## Macaca fascicularis CLU, Clusterin

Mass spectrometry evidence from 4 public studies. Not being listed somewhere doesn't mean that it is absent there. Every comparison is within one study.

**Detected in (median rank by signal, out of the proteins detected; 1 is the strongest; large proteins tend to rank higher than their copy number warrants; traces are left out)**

sperm | rank 130 of 1500 (1 study)
cerebral cortex | rank 1200 of 5300 (1 study)
spinal cord | rank 1500 of 5200 (1 study)
liver | rank 1600 of 4300 (1 study)

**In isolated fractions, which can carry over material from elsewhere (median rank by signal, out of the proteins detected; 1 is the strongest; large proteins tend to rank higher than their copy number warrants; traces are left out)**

cerebral cortex, synaptosomes | rank 290 of 7900 (1 study)